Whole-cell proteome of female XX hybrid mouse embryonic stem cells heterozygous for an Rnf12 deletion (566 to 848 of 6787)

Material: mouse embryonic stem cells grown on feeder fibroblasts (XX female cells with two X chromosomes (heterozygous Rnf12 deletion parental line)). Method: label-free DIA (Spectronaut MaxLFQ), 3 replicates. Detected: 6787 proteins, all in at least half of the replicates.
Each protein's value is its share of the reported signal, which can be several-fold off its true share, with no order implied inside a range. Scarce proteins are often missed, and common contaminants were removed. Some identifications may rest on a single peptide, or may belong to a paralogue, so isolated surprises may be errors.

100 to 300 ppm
{"gene name": "Aars1", "protein id": "Q8BGQ7"}
{"gene name": "Abce1", "protein id": "P61222"}
{"gene name": "Abcf2", "protein id": "Q99LE6"}
{"gene name": "Acaa1a", "protein id": "Q921H8"}
{"gene name": "Acad9", "protein id": "Q8JZN5"}
{"gene name": "Acadm", "protein id": "P45952"}
{"gene name": "Acads", "protein id": "Q07417"}
{"gene name": "Acot10", "protein id": "Q32MW3"}
{"gene name": "Acp6", "protein id": "Q8BP40"}
{"gene name": "Actl6a", "protein id": "Q9Z2N8"}
{"gene name": "Actr3", "protein id": "Q99JY9"}
{"gene name": "Adh5", "protein id": "P28474"}
{"gene name": "Afg2a", "protein id": "Q3UMC0"}
{"gene name": "Aldh18a1", "protein id": "Q9Z110"}
{"gene name": "Anp32b", "protein id": "Q9EST5"}
{"gene name": "Anxa6", "protein id": "P14824"}
{"gene name": "Ap2a2", "protein id": "P17427"}
{"gene name": "Ap2m1", "protein id": "P84091"}
{"gene name": "Api5", "protein id": "O35841"}
{"gene name": "Arhgdia", "protein id": "Q99PT1"}
{"gene name": "Atxn2l", "protein id": "Q7TQH0"}
{"gene name": "Baz1b", "protein id": "Q9Z277"}
{"gene name": "Brd4", "protein id": "Q9ESU6"}
{"gene name": "Btf3", "protein id": "Q64152"}
{"gene name": "Bub3", "protein id": "Q9WVA3"}
{"gene name": "Bysl", "protein id": "O54825"}
{"gene name": "Bzw1", "protein id": "Q9CQC6"}
{"gene name": "Cald1", "protein id": "Q8VCQ8"}
{"gene name": "Calm1/Calm2/Calm3", "protein id": "P0DP26"}
{"gene name": "Cbx1", "protein id": "P83917"}
{"gene name": "Cbx5", "protein id": "Q61686"}
{"gene name": "Ccar1", "protein id": "Q8CH18"}
{"gene name": "Cdc73", "protein id": "Q8JZM7"}
{"gene name": "Cdh1", "protein id": "P09803"}
{"gene name": "Cdk1", "protein id": "P11440"}
{"gene name": "Cherp", "protein id": "Q8CGZ0"}
{"gene name": "Cnn3", "protein id": "Q9DAW9"}
{"gene name": "Cnot1", "protein id": "Q6ZQ08"}
{"gene name": "Copb1", "protein id": "Q9JIF7"}
{"gene name": "Cox5b", "protein id": "P19536"}
{"gene name": "Csde1", "protein id": "Q91W50"}
{"gene name": "Cstf2", "protein id": "Q8BIQ5"}
{"gene name": "Cstf3", "protein id": "Q99LI7"}
{"gene name": "Ctsd", "protein id": "P18242"}
{"gene name": "Cul4b", "protein id": "A2A432"}
{"gene name": "Cyb5a", "protein id": "P56395"}
{"gene name": "Cyb5b", "protein id": "Q9CQX2"}
{"gene name": "Cyc1", "protein id": "Q9D0M3"}
{"gene name": "Ddx10", "protein id": "Q80Y44"}
{"gene name": "Ddx23", "protein id": "D3Z0M9"}
{"gene name": "Ddx24", "protein id": "Q9ESV0"}
{"gene name": "Ddx42", "protein id": "Q810A7"}
{"gene name": "Ddx46", "protein id": "Q569Z5"}
{"gene name": "Ddx47", "protein id": "Q9CWX9"}
{"gene name": "Ddx50", "protein id": "Q99MJ9"}
{"gene name": "Ddx54", "protein id": "Q8K4L0"}
{"gene name": "Ddx56", "protein id": "Q9D0R4"}
{"gene name": "Dek", "protein id": "Q7TNV0"}
{"gene name": "Dhodh", "protein id": "O35435"}
{"gene name": "Dis3", "protein id": "Q9CSH3"}
{"gene name": "Dnmt3l", "protein id": "Q9CWR8"}
{"gene name": "Dppa4", "protein id": "Q8CCG4"}
{"gene name": "Dut", "protein id": "Q9CQ43"}
{"gene name": "Echdc2", "protein id": "Q3TLP5"}
{"gene name": "Echs1", "protein id": "Q8BH95"}
{"gene name": "Edc4", "protein id": "A0A0R4J1Q0"}
{"gene name": "Ehd1", "protein id": "Q9WVK4"}
{"gene name": "Eif2a", "protein id": "Q8BJW6"}
{"gene name": "Eif3d", "protein id": "O70194"}
{"gene name": "Eif3f", "protein id": "Q9DCH4"}
{"gene name": "Eif3h", "protein id": "Q91WK2"}
{"gene name": "Eif3i", "protein id": "Q9QZD9"}
{"gene name": "Eif4b", "protein id": "Q8BGD9"}
{"gene name": "Eif4g2", "protein id": "G3XA17"}
{"gene name": "Eif5b", "protein id": "Q05D44"}
{"gene name": "Eif6", "protein id": "O55135"}
{"gene name": "Elob", "protein id": "P62869"}
{"gene name": "Epb41l2", "protein id": "O70318"}
{"gene name": "Erp29", "protein id": "P57759"}
{"gene name": "Exosc10", "protein id": "P56960"}
{"gene name": "Farsb", "protein id": "Q9WUA2"}
{"gene name": "Fkbp9", "protein id": "Q9Z247"}
{"gene name": "Fscn1", "protein id": "Q61553"}
{"gene name": "Gars1", "protein id": "Q9CZD3"}
{"gene name": "Gatad2a", "protein id": "E9QMN5"}
{"gene name": "Gmps", "protein id": "Q3THK7"}
{"gene name": "Gpi", "protein id": "P06745"}
{"gene name": "Hdac1", "protein id": "O09106"}
{"gene name": "Hdgf", "protein id": "P51859"}
{"gene name": "Hdgfl2", "protein id": "Q3UMU9"}
{"gene name": "Hk1", "protein id": "P17710"}
{"gene name": "Hmgb1", "protein id": "P63158"}
{"gene name": "Hnrnpr", "protein id": "Q8VHM5"}
{"gene name": "Hprt1", "protein id": "P00493"}
{"gene name": "Hsd17b4", "protein id": "P51660"}
{"gene name": "Hspg2", "protein id": "E9PZ16"}
{"gene name": "Huwe1", "protein id": "Q7TMY8"}
{"gene name": "Idh3g", "protein id": "P70404"}
{"gene name": "Igf2bp3", "protein id": "Q9CPN8"}
{"gene name": "Imp4", "protein id": "Q8VHZ7"}
{"gene name": "Ipo7", "protein id": "Q9EPL8"}
{"gene name": "Iqgap1", "protein id": "Q9JKF1"}
{"gene name": "Itgb1", "protein id": "P09055"}
{"gene name": "Jarid2", "protein id": "Q62315"}
{"gene name": "Khdrbs1", "protein id": "Q60749"}
{"gene name": "Krr1", "protein id": "Q8BGA5"}
{"gene name": "Ktn1", "protein id": "F8VQC7"}
{"gene name": "Lamb1", "protein id": "P02469"}
{"gene name": "Larp1", "protein id": "Q6ZQ58"}
{"gene name": "Larp4", "protein id": "Q8BWW4"}
{"gene name": "Lars1", "protein id": "Q8BMJ2"}
{"gene name": "Las1l", "protein id": "A2BE28"}
{"gene name": "Lefty1", "protein id": "Q64280"}
{"gene name": "Lig1", "protein id": "Q8R055"}
{"gene name": "Lman2", "protein id": "Q9DBH5"}
{"gene name": "Lonp1", "protein id": "Q8CGK3"}
{"gene name": "Luc7l3", "protein id": "Q5SUF2"}
{"gene name": "Macroh2a1", "protein id": "Q9QZQ8"}
{"gene name": "Maoa", "protein id": "Q64133"}
{"gene name": "Map4", "protein id": "P27546"}
{"gene name": "Marcksl1", "protein id": "P28667"}
{"gene name": "Mat2a", "protein id": "Q3THS6"}
{"gene name": "Mdc1", "protein id": "Q5PSV9"}
{"gene name": "Mesd", "protein id": "Q9ERE7"}
{"gene name": "Morf4l2", "protein id": "Q9R0Q4"}
{"gene name": "Mov10", "protein id": "P23249"}
{"gene name": "Mphosph10", "protein id": "Q810V0"}
{"gene name": "Mta2", "protein id": "Q9R190"}
{"gene name": "Mtdh", "protein id": "Q80WJ7"}
{"gene name": "Myh10", "protein id": "Q61879"}
{"gene name": "Myl6", "protein id": "Q60605"}
{"gene name": "Ndufb10", "protein id": "Q9DCS9"}
{"gene name": "Nedd4", "protein id": "P46935"}
{"gene name": "Ngdn", "protein id": "Q9DB96"}
{"gene name": "Noc2l", "protein id": "Q9WV70"}
{"gene name": "Noc3l", "protein id": "Q8VI84"}
{"gene name": "Nol10", "protein id": "Q5RJG1"}
{"gene name": "Nol11", "protein id": "Q8BJW5"}
{"gene name": "Nop14", "protein id": "Q8R3N1"}
{"gene name": "Nop16", "protein id": "Q9CPT5"}
{"gene name": "Npm3", "protein id": "Q9CPP0"}
{"gene name": "Nsd1", "protein id": "E9QAE4"}
{"gene name": "Nsdhl", "protein id": "Q9R1J0"}
{"gene name": "Nsf", "protein id": "P46460"}
{"gene name": "Nsfl1c", "protein id": "Q9CZ44"}
{"gene name": "Nudt21", "protein id": "Q9CQF3"}
{"gene name": "Nup160", "protein id": "Q9Z0W3"}
{"gene name": "Nup214", "protein id": "Q80U93"}
{"gene name": "Nup35", "protein id": "Q8R4R6"}
{"gene name": "Nup50", "protein id": "Q9JIH2"}
{"gene name": "Nup54", "protein id": "Q8BTS4"}
{"gene name": "Nup62", "protein id": "Q63850"}
{"gene name": "Nvl", "protein id": "Q9DBY8"}
{"gene name": "Nxf1", "protein id": "Q99JX7"}
{"gene name": "Ogdhl", "protein id": "B2RXT3"}
{"gene name": "Ogt", "protein id": "Q8CGY8"}
{"gene name": "Park7", "protein id": "Q99LX0"}
{"gene name": "Pck2", "protein id": "Q8BH04"}
{"gene name": "Pelp1", "protein id": "Q9DBD5"}
{"gene name": "Pgd", "protein id": "Q9DCD0"}
{"gene name": "Pitrm1", "protein id": "Q8K411"}
{"gene name": "Pml", "protein id": "Q60953"}
{"gene name": "Pmpca", "protein id": "Q9DC61"}
{"gene name": "Pno1", "protein id": "Q9CPS7"}
{"gene name": "Pnp", "protein id": "P23492"}
{"gene name": "Polr2b", "protein id": "Q8CFI7"}
{"gene name": "Polr2e", "protein id": "Q80UW8"}
{"gene name": "Ppp1ca", "protein id": "P62137"}
{"gene name": "Ppp1cc", "protein id": "P63087"}
{"gene name": "Prmt1", "protein id": "Q9JIF0"}
{"gene name": "Prmt5", "protein id": "Q8CIG8"}
{"gene name": "Prrc2c", "protein id": "Q3TLH4"}
{"gene name": "Psma3", "protein id": "O70435"}
{"gene name": "Psma5", "protein id": "Q9Z2U1"}
{"gene name": "Psma7", "protein id": "Q9Z2U0"}
{"gene name": "Psmc4", "protein id": "P54775"}
{"gene name": "Psmc6", "protein id": "P62334"}
{"gene name": "Psmd12", "protein id": "Q9D8W5"}
{"gene name": "Psmd13", "protein id": "Q9WVJ2"}
{"gene name": "Psmd3", "protein id": "P14685"}
{"gene name": "Psmd6", "protein id": "Q99JI4"}
{"gene name": "Ptcd3", "protein id": "Q14C51"}
{"gene name": "Ptges3", "protein id": "Q9R0Q7"}
{"gene name": "Pwp2", "protein id": "Q8BU03"}
{"gene name": "Qars1", "protein id": "Q8BML9"}
{"gene name": "Rab1a", "protein id": "P62821"}
{"gene name": "Rab2a", "protein id": "P53994"}
{"gene name": "Rab35", "protein id": "Q6PHN9"}
{"gene name": "Rab5c", "protein id": "P35278"}
{"gene name": "Ranbp1", "protein id": "P34022"}
{"gene name": "Rap1b", "protein id": "Q99JI6"}
{"gene name": "Rars1", "protein id": "Q9D0I9"}
{"gene name": "Rbm10", "protein id": "Q99KG3"}
{"gene name": "Rbm17", "protein id": "Q8JZX4"}
{"gene name": "Rbm28", "protein id": "Q8CGC6"}
{"gene name": "Rbm8a", "protein id": "Q9CWZ3"}
{"gene name": "Rbmxl1", "protein id": "Q91VM5"}
{"gene name": "Rcc2", "protein id": "Q8BK67"}
{"gene name": "Rpa1", "protein id": "Q8VEE4"}
{"gene name": "Rpf2", "protein id": "Q9JJ80"}
{"gene name": "Rpl18a", "protein id": "P62717"}
{"gene name": "Rpl30", "protein id": "P62889"}
{"gene name": "Rpl34", "protein id": "Q9D1R9"}
{"gene name": "Rpl7l1", "protein id": "Q9D8M4"}
{"gene name": "Rrm2", "protein id": "P11157"}
{"gene name": "Rrp1", "protein id": "P56183"}
{"gene name": "Rrp9", "protein id": "Q91WM3"}
{"gene name": "Rtcb", "protein id": "Q99LF4"}
{"gene name": "RTRAF", "protein id": "Q9CQE8"}
{"gene name": "Rttn", "protein id": "Q8R4Y8"}
{"gene name": "Sae1", "protein id": "Q9R1T2"}
{"gene name": "Safb2", "protein id": "Q80YR5"}
{"gene name": "Sap18", "protein id": "O55128"}
{"gene name": "Sart1", "protein id": "Q9Z315"}
{"gene name": "Sec61g", "protein id": "P60060"}
{"gene name": "Senp3", "protein id": "Q9EP97"}
{"gene name": "Sf1", "protein id": "Q64213"}
{"gene name": "Shmt1", "protein id": "P50431"}
{"gene name": "Skp1", "protein id": "Q9WTX5"}
{"gene name": "Slc2a3", "protein id": "P32037"}
{"gene name": "Smarcd1", "protein id": "Q61466"}
{"gene name": "Smu1", "protein id": "Q3UKJ7"}
{"gene name": "Snrnp40", "protein id": "Q6PE01"}
{"gene name": "Snrpd1", "protein id": "P62315"}
{"gene name": "Snrpg", "protein id": "P62309"}
{"gene name": "Snu13", "protein id": "Q9D0T1"}
{"gene name": "Snw1", "protein id": "A0A0B4J1E2"}
{"gene name": "Srsf10", "protein id": "Q9R0U0"}
{"gene name": "Srsf5", "protein id": "O35326"}
{"gene name": "Srsf6", "protein id": "Q3TWW8"}
{"gene name": "Ssbp1", "protein id": "Q8R2K3"}
{"gene name": "Ssr1", "protein id": "Q9CY50"}
{"gene name": "St13", "protein id": "Q99L47"}
{"gene name": "Sub1", "protein id": "P11031"}
{"gene name": "Suclg1", "protein id": "Q9WUM5"}
{"gene name": "Suclg2", "protein id": "Q9Z2I8"}
{"gene name": "Sugt1", "protein id": "Q9CX34"}
{"gene name": "Sumo3", "protein id": "Q9Z172"}
{"gene name": "Supt5h", "protein id": "O55201"}
{"gene name": "Supt6h", "protein id": "Q62383"}
{"gene name": "Surf6", "protein id": "P70279"}
{"gene name": "Taldo1", "protein id": "Q93092"}
{"gene name": "Tbl3", "protein id": "Q8C4J7"}
{"gene name": "Tcerg1", "protein id": "Q8CGF7"}
{"gene name": "Tex10", "protein id": "Q3URQ0"}
{"gene name": "Thoc2", "protein id": "B1AZI6"}
{"gene name": "Timm13", "protein id": "P62075"}
{"gene name": "Timm44", "protein id": "O35857"}
{"gene name": "Tjp1", "protein id": "B9EHJ3"}
{"gene name": "Tjp2", "protein id": "Q9Z0U1"}
{"gene name": "Tln1", "protein id": "P26039"}
{"gene name": "Tmed10", "protein id": "Q9D1D4"}
{"gene name": "Tnpo1", "protein id": "Q8BFY9"}
{"gene name": "Tomm20", "protein id": "Q9DCC8"}
{"gene name": "Tomm40", "protein id": "Q9QYA2"}
{"gene name": "Tpp2", "protein id": "Q64514"}
{"gene name": "Tpx2", "protein id": "A2APB8"}
{"gene name": "Txndc5", "protein id": "Q91W90"}
{"gene name": "Txnl1", "protein id": "Q8CDN6"}
{"gene name": "U2af1", "protein id": "Q9D883"}
{"gene name": "Ube2i", "protein id": "P63280"}
{"gene name": "Ube2n", "protein id": "P61089"}
{"gene name": "Ube2v2", "protein id": "Q9D2M8"}
{"gene name": "Upf1", "protein id": "Q9EPU0"}
{"gene name": "Uqcrb", "protein id": "Q9D855"}
{"gene name": "Urb1", "protein id": "E9PU96"}
{"gene name": "Usp5", "protein id": "P56399"}
{"gene name": "Usp9x", "protein id": "P70398"}
{"gene name": "Utp15", "protein id": "Q8C7V3"}
{"gene name": "Utp18", "protein id": "Q5SSI6"}
{"gene name": "Utp3", "protein id": "Q9JI13"}
{"gene name": "Utp4", "protein id": "Q8R2N2"}
{"gene name": "Utp6", "protein id": "Q8VCY6"}
{"gene name": "Vars1", "protein id": "Q9Z1Q9"}
{"gene name": "Vcl", "protein id": "Q64727"}
{"gene name": "Wdr12", "protein id": "Q9JJA4"}
{"gene name": "Wdr18", "protein id": "Q4VBE8"}
{"gene name": "Wdr3", "protein id": "Q8BHB4"}
{"gene name": "Ybx3", "protein id": "Q9JKB3"}
{"gene name": "Ywhag", "protein id": "P61982"}
{"gene name": "Ywhah", "protein id": "P68510"}
{"gene name": "Zdbf2", "protein id": "A0A6I8MWW6"}
{"gene name": "Zfp638", "protein id": "A0A0N4SV80"}